**Homo sapiens KIF23, Kinesin-like protein KIF23 (entries 1 to 251 of 754)**

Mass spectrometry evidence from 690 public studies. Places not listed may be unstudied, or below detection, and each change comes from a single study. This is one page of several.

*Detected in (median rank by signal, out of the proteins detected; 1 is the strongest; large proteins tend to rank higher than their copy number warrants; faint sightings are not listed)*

K029A cells | #150 of 6600 (1 study)
foreskin fibroblasts | #440 of 7200 (1 study)
A549-hACE2 cells (Homo sapiens with Severe acute respiratory syndrome coronavirus 2) | #450 of 6700 (1 study)
A549-hACE2 cells | #500 of 6700 (1 study)
1BR3-hTERT cells | #550 of 7400 (1 study)
osteosarcoma cells | #610 of 7100 (1 study)
embryoid bodies | #640 of 7200 (1 study)
MKN45 cells | #380 of 2400 (1 study)
RCC4 cells | #610 of 6300 (1 study)
AC16 cells (Homo sapiens with Severe acute respiratory syndrome coronavirus 2) | #570 of 4400 (1 study)
BT-20 cells | #810 of 8100 (1 study)
glioma stem cells | #750 of 7000 (1 study)
OCI-Ly1 cells | #810 of 7900 (1 study)
giant cell tumor of bone cells | #780 of 7000 (1 study)
SNU-C5 cells (Homo sapiens with Escherichia coli) | #890 of 9100 (1 study)
KBM-7 cells | #840 of 7500 (1 study)
TIG-3 cells | #800 of 6700 (1 study)
NCI-H1568 cells | #830 of 7200 (1 study)
JJN-3 cells | #900 of 8400 (1 study)
RC-K8 cells | #880 of 7800 (1 study)
OVCAR-8 cells | #840 of 6600 (1 study)
A549 cells (Homo sapiens with Simian adenovirus Y25 with Severe acute respiratory syndrome coronavirus 2) | #860 of 6400 (1 study)
fibroblasts (Homo sapiens with Murine respirovirus) | #930 of 7300 (1 study)
SNU-C5 cells | #980 of 8000 (1 study)
Flp-In T-REx 293 cells | #1100 of 8300 (1 study)
HaCaT cells (Homo sapiens with Human alphaherpesvirus 1) | #930 of 5800 (1 study)
Flp-In 293 cells | #1100 of 7700 (1 study)
SCC13 cells | #840 of 4400 (1 study)
C-28/I2 cells | #800 of 3800 (1 study)
LM2 cells | #1100 of 7400 (1 study)
SNU-423 cells | #1100 of 6600 (1 study)
1321N1 cells | #1400 of 11000 (1 study)
DAOY cells | #1100 of 5900 (2 studies, 220 to 1900)
MRC-5 cells | #830 of 3500 (1 study)
NCI-H929 cells | #1300 of 8500 (1 study)
osteoblasts | #1200 of 7100 (1 study)
Hs 578T cells | #1100 of 5600 (2 studies, 950 to 1200)
naive pluripotent stem cells | #980 of 4300 (1 study)
Ewing sarcoma cells | #1300 of 7300 (1 study)
LS1034 cells | #1300 of 7900 (1 study)
HFFF-TERT fibroblasts (Homo sapiens with Vaccinia virus) | #1300 of 6900 (2 studies, 1200 to 1300)
cervical squamous cell carcinoma cells | #1200 of 6300 (1 study)
hCMEC/D3 cells | #1200 of 5500 (2 studies, 800 to 1500)
Panc 10.05 cells | #1200 of 5500 (1 study)
HFE145 cells | #800 of 2400 (1 study)
D283 Med cells | #1600 of 9600 (1 study)
SK-N-BE(2) cells (Homo sapiens with Human alphaherpesvirus 3) | #1300 of 5600 (1 study)
Hep3B2.1-7 cells | #1400 of 6600 (1 study)
Calu-3 cells (Homo sapiens with Severe acute respiratory syndrome coronavirus 2) | #1500 of 7400 (3 studies, 1400 to 5300)
cultured breast cell line | #1500 of 6900 (1 study)
HAP1 cells | #1500 of 7100 (11 studies, middle half 690 to 2100)
HFFF-TERT fibroblasts | #1500 of 6900 (2 studies, 1300 to 1600)
NCI-H1650 cells | #1000 of 3300 (1 study)
NIH:OVCAR-3 cells | #1300 of 4900 (1 study)
breast cell lines | #880 of 2300 (1 study)
soleus muscle | #1400 of 5800 (1 study)
cultured cancer cells | #1700 of 8300 (1 study)
SK-N-BE(2) cells | #1400 of 5600 (1 study)
Huh7 cells (Homo sapiens with Severe acute respiratory syndrome coronavirus 2) | #1400 of 5900 (2 studies, 1200 to 1600)
A549 cells (Homo sapiens with Human adenovirus C serotype 5) | #1400 of 5600 (1 study)
KCNR cells | #1700 of 8700 (1 study)
cardiac organoids | #1500 of 6600 (1 study)
A549 cells | #1500 of 6300 (24 studies, middle half 1200 to 3100)
293T cells (Homo sapiens with Severe acute respiratory syndrome coronavirus 2) | #1700 of 7600 (1 study)
HK-2 cells (Homo sapiens with Severe acute respiratory syndrome coronavirus 2) | #1300 of 4300 (1 study)
RPTEC/TERT1 cells | #1200 of 4000 (1 study)
fibroblasts | #1700 of 7300 (3 studies, 940 to 2000)
proximal tubular epithelial cells | #1600 of 6400 (1 study)
A673 cells | #1500 of 5900 (2 studies, 1100 to 2000)
MDA-MB-231-LM2 cells | #1500 of 5600 (1 study)
NALM-6 cells | #1800 of 8100 (1 study)
ovarian clear cell carcinoma cells | #1600 of 6100 (1 study)
CaOV3 cells | #1500 of 5000 (1 study)
HLE-B3 cells | #1400 of 4600 (1 study)
T-REx-293 cells | #1700 of 7100 (2 studies, 1600 to 1900)
MDA-MB-468 cells | #1700 of 6700 (3 studies, 1400 to 2300)
A549 cells (Homo sapiens with Severe acute respiratory syndrome coronavirus 2) | #1300 of 4100 (4 studies, 870 to 1800)
HUVEC-CS cells | #1600 of 5900 (1 study)
gastric cancer cell lines | #1800 of 7500 (1 study)
BJ-5ta cells | #1700 of 6400 (1 study)
SU.86.86 cells | #1900 of 7900 (1 study)
GP2d cells | #1700 of 6200 (1 study)
SW1990 cells | #1800 of 7000 (1 study)
MOLT-4 cells | #1700 of 6100 (1 study)
Huh7 cells (Homo sapiens with MERS coronavirus) | #1800 of 6900 (1 study)
Caco-2 cells (Homo sapiens with Severe acute respiratory syndrome coronavirus 2) | #1500 of 5100 (4 studies, 1400 to 2500)
embryonic stem cells | #1800 of 7200 (5 studies, 1400 to 3400)
Huh7 cells (Homo sapiens with SARS coronavirus) | #1700 of 6500 (1 study)
HMC3 cells | #2000 of 8100 (2 studies, 1600 to 2400)
BT-549 cells | #1900 of 7200 (2 studies, 690 to 3100)
WM239A cells | #1900 of 7200 (1 study)
DKFZ-BT40 cells | #1700 of 5600 (1 study)
DKFZ-BT66 cells | #1700 of 5700 (1 study)
luminal progenitor cells | #1700 of 5800 (1 study)
SCaBER cells | #1600 of 5400 (1 study)
bone marrow mesenchymal stem cells | #1900 of 7100 (1 study)
trophectoderm-like cells | #2100 of 8600 (1 study)
Panc-1 cells | #1800 of 6200 (6 studies, 580 to 3600)
OMM2.3 cells | #1300 of 3300 (1 study)
MD55A3 cells | #2000 of 7700 (1 study)
COR-L24 cells | #2100 of 8500 (1 study)
HL-60 cells | #1700 of 5800 (2 studies, 1000 to 2400)
Huh7 cells | #2000 of 7300 (10 studies, middle half 1700 to 3000)
A1847 cells | #1500 of 4400 (1 study)
HEL92.1.7 cells | #1800 of 5800 (1 study)
NB1 cells | #2100 of 8300 (2 studies, 1400 to 2800)
NBL-S cells | #1500 of 3900 (1 study)
SK-MEL-28 cells | #2400 of 11000 (1 study)
A549-ACE2 cells | #1800 of 5700 (3 studies, 850 to 2100)
U2OS cells | #1600 of 5000 (19 studies, middle half 1100 to 2000)
A549 cells (Homo sapiens with Influenza A virus) | #2000 of 7100 (4 studies, 1100 to 5800)
IGROV1 cells | #1700 of 5200 (1 study)
ERα-CALUX cells | #1600 of 4700 (1 study)
293T cells | #1800 of 5400 (2 studies, 1700 to 1900)
OVSAHO cells | #1700 of 5000 (1 study)
OVCAR-3 cells | #2200 of 8700 (2 studies, 1700 to 2800)
HBEC3-KT cells | #1600 of 4600 (1 study)
A549-ACE2 cells (Homo sapiens with Severe acute respiratory syndrome coronavirus 2) | #1800 of 5700 (3 studies, 1000 to 2200)
AC16 cells | #2000 of 6500 (2 studies, 1900 to 2000)
A549-ACE2 cells (Homo sapiens with Severe acute respiratory syndrome-related coronavirus) | #1900 of 5700 (1 study)
SKOV3-IP1 cells | #2000 of 6300 (1 study)
CuFi-5 cells | #1500 of 3700 (1 study)
RKO cells | #1900 of 5600 (8 studies, middle half 1600 to 2100)
MNT-1 cells | #1900 of 5800 (2 studies, 1500 to 2400)
143B cells | #1700 of 4500 (1 study)
UM-UC-3 cells | #1800 of 5200 (1 study)
HT-29 cells | #2200 of 7500 (5 studies, 220 to 2800)
GAMG cells | #2100 of 7000 (2 studies, 1400 to 2800)
ES-2 cells | #1800 of 4800 (1 study)
T24 cells | #1900 of 5700 (3 studies, 800 to 2600)
U-87 MG cells | #2200 of 7400 (3 studies, 1200 to 3600)
HaCaT cells | #2200 of 7100 (4 studies, 880 to 2600)
MEL202 R625G-DEG cells | #2300 of 7900 (1 study)
BLM cells | #2300 of 7700 (1 study)
KYSE-270 cells | #2400 of 8300 (1 study)
HSC-6 cells | #1500 of 3200 (1 study)
PNT1A cells | #1900 of 5300 (1 study)
PEO1 cells | #2100 of 6300 (1 study)
colon cancer cells | #2100 of 6100 (1 study)
cancer cell lines | #2200 of 6900 (2 studies, 1800 to 2700)
OV231 cells | #2300 of 7200 (1 study)
Mast97 cells | #2500 of 8700 (1 study)
451Lu cells | #1700 of 4000 (1 study)
induced pluripotent stem cells | #2400 of 7700 (14 studies, middle half 2100 to 3500)
glioblastoma cells | #2000 of 5200 (2 studies, 1800 to 2100)
A375 cells | #2100 of 6100 (11 studies, middle half 1200 to 3400)
SK-OV-3 cells | #1900 of 4900 (1 study)
HFF-1 cells (Homo sapiens with Human betaherpesvirus 5) | #2000 of 5100 (1 study)
IMR-90 cells | #2400 of 7500 (1 study)
bladder cancer cell lines | #1900 of 4900 (1 study)
urothelial tumoroids | #1700 of 3800 (1 study)
SUM159PT cells | #2100 of 5600 (5 studies, 890 to 2300)
fibroblasts (Homo sapiens with Human betaherpesvirus 5) | #2300 of 6900 (1 study)
MCF-7 cells | #2200 of 6400 (20 studies, middle half 1600 to 3200)
HEK293 Flp-In cells | #2600 of 8400 (1 study)
trophoblast stem cells | #1900 of 4400 (1 study)
SiHa cells (Homo sapiens with Human papillomavirus type 16) | #1800 of 3900 (1 study)
MDA-MB-231 cells | #2100 of 5600 (24 studies, middle half 1500 to 2600)
Caki-1 cells | #1600 of 3400 (1 study)
JHOC-5 cells | #2400 of 6900 (2 studies, 1500 to 3200)
HEK293T cells | #2200 of 5800 (31 studies, middle half 1600 to 2800)
testis | #2200 of 5700 (1 study)
HPAC cells | #2200 of 6100 (1 study)
HEK293 cells | #2400 of 6800 (36 studies, middle half 1600 to 3100)
MKN cells | #1400 of 2200 (1 study)
skin fibroblasts | #1800 of 4100 (3 studies, 1600 to 3600)
SaOS-2 cells | #2400 of 7000 (1 study)
MAST109 cells | #2700 of 8700 (1 study)
T-ALL cells | #2500 of 7500 (1 study)
A431 cells | #2600 of 8000 (2 studies, 2300 to 2900)
HEK293T cells (Homo sapiens with Severe acute respiratory syndrome coronavirus 2) | #2100 of 5200 (1 study)
LM3 cells | #2100 of 5300 (1 study)
CHLA-266 cells | #1500 of 2700 (1 study)
SUIT-2 cells | #1500 of 2500 (1 study)
NCI-H23 cells | #2300 of 6100 (2 studies, 1300 to 3300)
HK-2 cells | #2000 of 4600 (2 studies, 1800 to 2200)
HCT116 cells | #2200 of 5800 (27 studies, middle half 1700 to 2600)
U251 cells | #2200 of 5400 (3 studies, 1500 to 2900)
VM-Cub-1 cells | #1500 of 2400 (1 study)
A549 cells (Homo sapiens with Influenza B virus) | #2200 of 5300 (1 study)
KM12L4a cells | #2200 of 5600 (1 study)
MIA PaCa-2 cells | #2400 of 6100 (7 studies, 640 to 3500)
renal proximal tubular epithelial cells (Homo sapiens with BK polyomavirus) | #2600 of 7500 (1 study)
stem cell-derived cerebral organoids | #2300 of 5600 (1 study)
OECM-1 cells | #2500 of 6700 (1 study)
SK-BR-3 cells | #2300 of 5700 (2 studies, 1600 to 3000)
EA.hy926 cells | #2700 of 7900 (2 studies, 2400 to 3000)
SW480 cells | #2500 of 6700 (8 studies, middle half 2100 to 3000)
RPE1 cells | #1700 of 3000 (1 study)
H226 cells | #1700 of 3100 (1 study)
epithelial cells | #1700 of 2900 (1 study)
NCI-H660 cells | #3000 of 9500 (1 study)
HT-1080 cells | #2500 of 6600 (4 studies, 2300 to 3300)
N/TERT-1 keratinocytes | #2600 of 6900 (1 study)
NCI-H1975 cells | #2800 of 7900 (1 study)
A-498 cells | #2300 of 5300 (2 studies, 1800 to 2800)
KM12 cells | #2300 of 5500 (2 studies, 1800 to 2900)
CHME3 cells | #1900 of 3800 (1 study)
intracellular in epithelial cells (Pseudomonas aeruginosa with Homo sapiens) | #2100 of 4200 (1 study)
NCH82 cells | #1600 of 2600 (1 study)
2-cell embryo | #2500 of 6100 (1 study)
TT cells | #2900 of 8100 (1 study)
renal proximal tubular epithelial cells | #2800 of 7500 (1 study)
MCF10A cells | #2600 of 6800 (4 studies, 2400 to 3300)
Ramos cells | #2600 of 6700 (2 studies, 1400 to 3800)
OE33 cells | #2400 of 5500 (1 study)
colorectal cancer organoids | #2500 of 6300 (2 studies, 1900 to 3200)
dermal fibroblasts | #2500 of 5800 (4 studies, 1500 to 3100)
SK-MEL-147 cells | #2900 of 8000 (1 study)
KMS-34 cells | #2200 of 4700 (1 study)
mesenchymal stem cells | #2700 of 6800 (1 study)
iPS cells | #2700 of 7100 (2 studies, 2600 to 2800)
low-grade serous ovarian cancer cells | #1900 of 3400 (1 study)
SF188 cells | #1700 of 2800 (1 study)
NCI-H838 cells | #1800 of 3100 (1 study)
prostate cancer cells | #3000 of 8400 (2 studies, 1300 to 4600)
Jurkat cells | #2700 of 6800 (11 studies, middle half 1800 to 3400)
OKF6/TERT1 cells | #2100 of 4100 (1 study)
H1299 cells | #2500 of 5900 (2 studies, 2400 to 2600)
NT2-D1 cells | #2300 of 4800 (1 study)
mammary epithelial and breast cancer cell lines | #2200 of 4300 (1 study)
MelJuSo cells | #2300 of 5000 (2 studies, 2100 to 2600)
BT40 cells | #2300 of 4600 (1 study)
tumor pericytes | #2500 of 5600 (1 study)
SK-MEL-239 cells | #2300 of 4700 (1 study)
Hs 766T cells | #1700 of 2700 (1 study)
SEM cells | #3000 of 8100 (1 study)
H4 cells | #2400 of 5100 (1 study)
WM-266-4 cells | #1700 of 2500 (1 study)
U937 cells | #2500 of 5400 (6 studies, 1700 to 2700)
gingival fibroblasts (Homo sapiens with Human alphaherpesvirus 1) | #2400 of 5200 (1 study)
cerebral organoids | #3000 of 7500 (3 studies, 1000 to 3400)
U1 cells (Homo sapiens with Human immunodeficiency virus 1) | #2700 of 6400 (1 study)
KG-1 cells | #2600 of 6000 (1 study)
LN-229 cells | #1800 of 2900 (1 study)
HCT-15 cells | #2500 of 5400 (1 study)
LX-2 cells | #3000 of 7300 (2 studies, 2000 to 3900)
ML-2 cells | #2600 of 5800 (1 study)
ARPE-19 cells | #3200 of 8300 (1 study)
ACHN cells | #2000 of 3400 (1 study)
OV81.2 cells | #3000 of 7200 (1 study)
Caco-2 cells | #2900 of 6800 (3 studies, 1400 to 3600)
MCF7 and T47D cells | #3000 of 7400 (1 study)
K562 cells | #2900 of 7000 (15 studies, middle half 2100 to 4100)
urothelial cells (Homo sapiens with BK polyomavirus) | #3000 of 7500 (1 study)
RPMI-8226 cells | #2800 of 6200 (2 studies, 1600 to 3900)
NCI-H2030 cells | #2700 of 5600 (2 studies, 1600 to 3700)
iPSC-derived cardiomyocytes | #3300 of 8600 (2 studies, 2900 to 3700)
A2780 cells | #2800 of 6300 (2 studies, 2000 to 3600)
THP-1 cells | #2600 of 5500 (8 studies, middle half 2300 to 2900)
Caki-2 cells | #2000 of 3300 (1 study)